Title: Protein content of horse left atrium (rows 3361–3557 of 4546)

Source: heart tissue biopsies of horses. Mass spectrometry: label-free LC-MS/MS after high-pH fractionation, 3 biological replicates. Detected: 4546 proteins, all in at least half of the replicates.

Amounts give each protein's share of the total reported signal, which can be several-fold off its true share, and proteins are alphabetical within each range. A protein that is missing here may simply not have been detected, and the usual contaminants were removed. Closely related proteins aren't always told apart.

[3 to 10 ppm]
ABCA9 (ATP-binding cassette, sub-family A (ABC1), member 9) [ENSECAP00000020769]
ACOX2 (acyl-CoA oxidase 2, branched chain) [ENSECAP00000010152]
ADCY6 (adenylate cyclase 6) [ENSECAP00000020097]
ADPGK (ADP-dependent glucokinase) [ENSECAP00000018043]
AGPAT1 (1-acylglycerol-3-phosphate O-acyltransferase 1) [ENSECAP00000012120]
AGPAT3 (1-acylglycerol-3-phosphate O-acyltransferase 3) [ENSECAP00000020477]
AGTRAP (angiotensin II receptor-associated protein) [ENSECAP00000019190]
AKT1S1 (AKT1 substrate 1 (proline-rich)) [ENSECAP00000020714]
AP2S1 (adaptor-related protein complex 2, sigma 1 subunit) [ENSECAP00000013950]
APLP2 (amyloid beta (A4) precursor-like protein 2) [ENSECAP00000019671]
ARFGEF1 (ADP-ribosylation factor guanine nucleotide-exchange factor 1 (brefeldin A-inhibited)) [ENSECAP00000014325]
ARHGEF11 (Rho guanine nucleotide exchange factor (GEF) 11) [ENSECAP00000020050]
ARHGEF6 (Rac/Cdc42 guanine nucleotide exchange factor (GEF) 6) [ENSECAP00000010352]
ARL2 (Uncharacterized protein) [ENSECAP00000015677]
ASB2 (ankyrin repeat and SOCS box containing 2) [ENSECAP00000016288]
ATG9A (autophagy related 9A) [ENSECAP00000006179]
ATP13A1 (ATPase type 13A1) [ENSECAP00000018338]
ATP1B3 (ATPase, Na+/K+ transporting, beta 3 polypeptide) [ENSECAP00000017575]
ATP6V0D1 (ATPase, H+ transporting, lysosomal 38kDa, V0 subunit d1) [ENSECAP00000013371]
ATP8A1 (ATPase, aminophospholipid transporter (APLT), class I, type 8A, member 1) [ENSECAP00000020899]
BIN1 (bridging integrator 1) [ENSECAP00000005824]
BLOC1S4 (biogenesis of lysosomal organelles complex-1, subunit 4, cappuccino) [ENSECAP00000002651]
BSDC1 (BSD domain containing 1) [ENSECAP00000007231]
C10orf32 (Uncharacterized protein) [ENSECAP00000005281]
C12orf73 (chromosome 12 open reading frame 73) [ENSECAP00000000840]
C1orf21 (chromosome 1 open reading frame 21) [ENSECAP00000015813]
C1QB (complement component 1, q subcomponent, B chain) [ENSECAP00000017316]
CAMK1D (calcium/calmodulin-dependent protein kinase ID) [ENSECAP00000016888]
CAPN5 (calpain 5) [ENSECAP00000013272]
CARD19 (chromosome 9 open reading frame 89) [ENSECAP00000012779]
CASKIN2 (CASK interacting protein 2) [ENSECAP00000009879]
CBFB (core-binding factor, beta subunit) [ENSECAP00000012573]
CD58 (CD58 molecule) [ENSECAP00000021855]
CDK16 (cyclin-dependent kinase 16) [ENSECAP00000016856]
CEBPZOS (CEBPZ opposite strand) [ENSECAP00000022981]
CHMP4A (charged multivesicular body protein 4A) [ENSECAP00000014656]
CLMN (calmin (calponin-like, transmembrane)) [ENSECAP00000009306]
CLNS1A (chloride channel, nucleotide-sensitive, 1A) [ENSECAP00000012830]
CNRIP1 (cannabinoid receptor interacting protein 1) [ENSECAP00000007364]
COX14 (cytochrome c oxidase assembly homolog 14 (S. cerevisiae)) [ENSECAP00000005946]
CPQ (carboxypeptidase Q) [ENSECAP00000006857]
CRBN (cereblon) [ENSECAP00000013225]
CRYM (crystallin, mu) [ENSECAP00000011335]
CSNK1E (casein kinase 1, epsilon) [ENSECAP00000019423]
CTDP1 (CTD (carboxy-terminal domain, RNA polymerase II, polypeptide A) phosphatase, subunit 1) [ENSECAP00000019378]
CWC15 (CWC15 spliceosome-associated protein) [ENSECAP00000011183]
CYP51A1 (cytochrome P450, family 51, subfamily A, polypeptide 1) [ENSECAP00000005096]
DCAKD (dephospho-CoA kinase domain containing) [ENSECAP00000019895]
DCP1A (decapping mRNA 1A) [ENSECAP00000022294]
DCTN5 (dynactin 5 (p25)) [ENSECAP00000005884]
DCUN1D2 (DCN1, defective in cullin neddylation 1, domain containing 2) [ENSECAP00000004064]
DENND4C (DENN/MADD domain containing 4C) [ENSECAP00000000550]
DNAJB12 (DnaJ (Hsp40) homolog, subfamily B, member 12) [ENSECAP00000008641]
DNLZ (DNL-type zinc finger) [ENSECAP00000008603]
DNM3 (dynamin 3) [ENSECAP00000022941]
DOCK6 (dedicator of cytokinesis 6) [ENSECAP00000020595]
DOCK9 (dedicator of cytokinesis 9) [ENSECAP00000008554]
DOK7 (docking protein 7) [ENSECAP00000015503]
DPCD (deleted in primary ciliary dyskinesia homolog (mouse)) [ENSECAP00000007876]
DPYD (dihydropyrimidine dehydrogenase) [ENSECAP00000009226]
EMC3 (ER membrane protein complex subunit 3) [ENSECAP00000021948]
ENG (endoglin) [ENSECAP00000018048]
ENSECAG00000001747 (Uncharacterized protein) [ENSECAP00000001197]
ENSECAG00000002652 (Uncharacterized protein) [ENSECAP00000001879]
ENSECAG00000009052 (Uncharacterized protein) [ENSECAP00000007005]
ENSECAG00000015906 (Uncharacterized protein) [ENSECAP00000013548]
ENSECAG00000024771 (Uncharacterized protein) [ENSECAP00000022368]
EWSR1 (EWS RNA-binding protein 1) [ENSECAP00000019904]
F10 (coagulation factor X) [ENSECAP00000013180]
FOLH1 (folate hydrolase (prostate-specific membrane antigen) 1) [ENSECAP00000020544]
FRMD5 (FERM domain containing 5) [ENSECAP00000017398]
FUBP3 (far upstream element (FUSE) binding protein 3) [ENSECAP00000009728]
GCC2 (GRIP and coiled-coil domain containing 2) [ENSECAP00000002539]
GGA2 (golgi-associated, gamma adaptin ear containing, ARF binding protein 2) [ENSECAP00000017889]
GHDC (GH3 domain containing) [ENSECAP00000022198]
GLRX2 (glutaredoxin 2) [ENSECAP00000012961]
GMPR2 (guanosine monophosphate reductase 2) [ENSECAP00000017425]
GNA13 (guanine nucleotide binding protein (G protein), alpha 13) [ENSECAP00000015248]
GNAI1 (guanine nucleotide binding protein (G protein), alpha inhibiting activity polypeptide 1) [ENSECAP00000000170]
GPX8 (glutathione peroxidase 8 (putative)) [ENSECAP00000020718]
HDAC7 (histone deacetylase 7) [ENSECAP00000018277]
HSPA14 (heat shock 70kDa protein 14) [ENSECAP00000016692]
ITM2B (integral membrane protein 2B) [ENSECAP00000010931]
JAK1 (Janus kinase 1) [ENSECAP00000016857]
KCNJ8 (potassium inwardly-rectifying channel, subfamily J, member 8) [ENSECAP00000014532]
KIF13A (kinesin family member 13A) [ENSECAP00000002833]
KLHL22 (kelch-like family member 22) [ENSECAP00000013034]
LARP4 (La ribonucleoprotein domain family, member 4) [ENSECAP00000010552]
LMAN2L (lectin, mannose-binding 2-like) [ENSECAP00000011774]
LPL (Uncharacterized protein) [ENSECAP00000008316]
LSS (lanosterol synthase (2,3-oxidosqualene-lanosterol cyclase)) [ENSECAP00000007258]
MCRIP1 (family with sequence similarity 195, member B) [ENSECAP00000006818]
MINDY1 (family with sequence similarity 63, member A) [ENSECAP00000007262]
MON2 (MON2 homolog (S. cerevisiae)) [ENSECAP00000022531]
MPDZ (multiple PDZ domain protein) [ENSECAP00000006882]
MPRIP (myosin phosphatase Rho interacting protein) [ENSECAP00000019107]
MSRB1 (Equus caballus methionine sulfoxide reductase B1 (SEPX1), mRNA.) [ENSECAP00000020763]
MTPAP (mitochondrial poly(A) polymerase) [ENSECAP00000000008]
MVB12B (multivesicular body subunit 12B) [ENSECAP00000015116]
MVK (mevalonate kinase) [ENSECAP00000020641]
MYCT1 (myc target 1) [ENSECAP00000013506]
MYL12A (myosin, light chain 12A, regulatory, non-sarcomeric) [ENSECAP00000007496]
NAA25 (N(alpha)-acetyltransferase 25, NatB auxiliary subunit) [ENSECAP00000007188]
NARS2 (asparaginyl-tRNA synthetase 2, mitochondrial (putative)) [ENSECAP00000015406]
NCSTN (nicastrin) [ENSECAP00000007678]
NDRG3 (NDRG family member 3) [ENSECAP00000014462]
NFIX (nuclear factor I/X (CCAAT-binding transcription factor)) [ENSECAP00000017460]
NOP56 (NOP56 ribonucleoprotein) [ENSECAP00000018952]
NUDT18 (nudix (nucleoside diphosphate linked moiety X)-type motif 18) [ENSECAP00000008519]
NUDT6 (nudix (nucleoside diphosphate linked moiety X)-type motif 6) [ENSECAP00000012419]
NUFIP2 (nuclear fragile X mental retardation protein interacting protein 2) [ENSECAP00000003540]
NUP58 (nucleoporin like 1) [ENSECAP00000013540]
OARD1 (O-acyl-ADP-ribose deacylase 1) [ENSECAP00000005886]
OCRL (oculocerebrorenal syndrome of Lowe) [ENSECAP00000009334]
OTUD4 (OTU deubiquitinase 4) [ENSECAP00000020939]
PATL1 (protein associated with topoisomerase II homolog 1 (yeast)) [ENSECAP00000009699]
PAXX (chromosome 9 open reading frame 142) [ENSECAP00000007317]
PCIF1 (PDX1 C-terminal inhibiting factor 1) [ENSECAP00000016699]
PCM1 (pericentriolar material 1) [ENSECAP00000009971]
PEX5 (peroxisomal biogenesis factor 5) [ENSECAP00000014984]
PHACTR2 (phosphatase and actin regulator 2) [ENSECAP00000013270]
PHF5A (PHD finger-like domain-containing protein 5-like protein) [ENSECAP00000020637]
PKN2 (protein kinase N2) [ENSECAP00000022534]
PLBD1 (phospholipase B domain containing 1) [ENSECAP00000012618]
PLOD3 (procollagen-lysine, 2-oxoglutarate 5-dioxygenase 3) [ENSECAP00000019966]
PODN (podocan) [ENSECAP00000013417]
PODXL (podocalyxin-like) [ENSECAP00000009343]
POFUT2 (protein O-fucosyltransferase 2) [ENSECAP00000004094]
POLR1C (polymerase (RNA) I polypeptide C, 30kDa) [ENSECAP00000021039]
POMGNT2 (protein O-linked mannose N-acetylglucosaminyltransferase 2 (beta 1,4-)) [ENSECAP00000002248]
PPP1R13B (protein phosphatase 1, regulatory subunit 13B) [ENSECAP00000015359]
PRNP (Equus caballus prion protein (PRNP), mRNA.) [ENSECAP00000003412]
PRPF31 (pre-mRNA processing factor 31) [ENSECAP00000018249]
PSMB10 (proteasome (prosome, macropain) subunit, beta type, 10) [ENSECAP00000010204]
PSMB9 (proteasome (prosome, macropain) subunit, beta type, 9) [ENSECAP00000014604]
PTBP2 (polypyrimidine tract binding protein 2) [ENSECAP00000013599]
PTDSS1 (phosphatidylserine synthase 1) [ENSECAP00000013965]
PTPN12 (protein tyrosine phosphatase, non-receptor type 12) [ENSECAP00000006959]
PUS1 (pseudouridylate synthase 1) [ENSECAP00000005044]
PYM1 (within bgcn homolog (Drosophila)) [ENSECAP00000009678]
RABEP2 (rabaptin, RAB GTPase binding effector protein 2) [ENSECAP00000017823]
RAC3 (ras-related C3 botulinum toxin substrate 3 (rho family, small GTP binding protein Rac3)) [ENSECAP00000011876]
RALGAPB (Ral GTPase activating protein, beta subunit (non-catalytic)) [ENSECAP00000004650]
RANGRF (RAN guanine nucleotide release factor) [ENSECAP00000012960]
RARRES2 (retinoic acid receptor responder (tazarotene induced) 2) [ENSECAP00000012454]
RARS2 (arginyl-tRNA synthetase 2, mitochondrial) [ENSECAP00000009786]
RBFOX2 (RNA binding protein, fox-1 homolog (C. elegans) 2) [ENSECAP00000016931]
RBP1 (retinol binding protein 1, cellular) [ENSECAP00000017928]
RBSN (zinc finger, FYVE domain containing 20) [ENSECAP00000019006]
RCHY1 (ring finger and CHY zinc finger domain containing 1, E3 ubiquitin protein ligase) [ENSECAP00000013883]
RIPOR1 (family with sequence similarity 65, member A) [ENSECAP00000016472]
RMDN1 (regulator of microtubule dynamics 1) [ENSECAP00000002818]
RMDN2 (regulator of microtubule dynamics 2) [ENSECAP00000018577]
RNF146 (ring finger protein 146) [ENSECAP00000017879]
RPE (Uncharacterized protein) [ENSECAP00000000009]
RPS6KB1 (ribosomal protein S6 kinase, 70kDa, polypeptide 1) [ENSECAP00000012006]
SCPEP1 (serine carboxypeptidase 1) [ENSECAP00000004744]
SDSL (serine dehydratase-like) [ENSECAP00000019840]
SEC63 (SEC63 homolog (S. cerevisiae)) [ENSECAP00000005298]
SH3D19 (SH3 domain containing 19) [ENSECAP00000005910]
SLC44A1 (solute carrier family 44 (choline transporter), member 1) [ENSECAP00000002912]
SMIM8 (Uncharacterized protein) [ENSECAP00000016949]
SMU1 (smu-1 suppressor of mec-8 and unc-52 homolog (C. elegans)) [ENSECAP00000018827]
SNRPC (small nuclear ribonucleoprotein polypeptide C) [ENSECAP00000023023]
SNX16 (sorting nexin 16) [ENSECAP00000019965]
SPARC (Equus caballus secreted protein, acidic, cysteine-rich (osteonectin) (SPARC), mRNA.) [ENSECAP00000011846]
SPRYD7 (SPRY domain containing 7) [ENSECAP00000009380]
SRM (spermidine synthase) [ENSECAP00000017331]
SRSF10 (serine/arginine-rich splicing factor 10) [ENSECAP00000021188]
SSR1 (signal sequence receptor, alpha) [ENSECAP00000017164]
SSSCA1 (Sjogren syndrome/scleroderma autoantigen 1) [ENSECAP00000008184]
STAM (signal transducing adaptor molecule (SH3 domain and ITAM motif) 1) [ENSECAP00000017413]
STK24 (serine/threonine kinase 24) [ENSECAP00000005691]
STK39 (serine threonine kinase 39) [ENSECAP00000012189]
STON1 (Equus caballus general transcription factor IIA, 1-like (GTF2A1L), mRNA.) [ENSECAP00000010603]
STT3A (STT3A, subunit of the oligosaccharyltransferase complex (catalytic)) [ENSECAP00000020413]
SYMPK (symplekin) [ENSECAP00000006546]
TATDN3 (TatD DNase domain containing 3) [ENSECAP00000006477]
TBC1D9B (TBC1 domain family, member 9B (with GRAM domain)) [ENSECAP00000015473]
TEPSIN (ENTH domain containing 2) [ENSECAP00000022268]
TIMM17B (translocase of inner mitochondrial membrane 17 homolog B (yeast)) [ENSECAP00000008041]
TK2 (thymidine kinase 2, mitochondrial) [ENSECAP00000005439]
TM6SF1 (transmembrane 6 superfamily member 1) [ENSECAP00000003245]
TMEM120A (transmembrane protein 120A) [ENSECAP00000021835]
TNPO2 (transportin 2) [ENSECAP00000012020]
TOR1AIP2 (torsin A interacting protein 2) [ENSECAP00000020987]
TOR1B (torsin family 1, member B (torsin B)) [ENSECAP00000006793]
TP53I11 (tumor protein p53 inducible protein 11) [ENSECAP00000020621]
TRIP6 (thyroid hormone receptor interactor 6) [ENSECAP00000001980]
TXLNA (taxilin alpha) [ENSECAP00000016904]
UBR1 (ubiquitin protein ligase E3 component n-recognin 1) [ENSECAP00000010713]
WASL (Wiskott-Aldrich syndrome-like) [ENSECAP00000013608]
WBP11 (WW domain binding protein 11) [ENSECAP00000022750]
WDR48 (WD repeat domain 48) [ENSECAP00000016499]
XRCC5 (X-ray repair complementing defective repair in Chinese hamster cells 5 (double-strand-break rejoining)) [ENSECAP00000014544]
ZBTB8OS (zinc finger and BTB domain containing 8 opposite strand) [ENSECAP00000018514]
ZRANB2 (zinc finger, RAN-binding domain containing 2) [ENSECAP00000011840]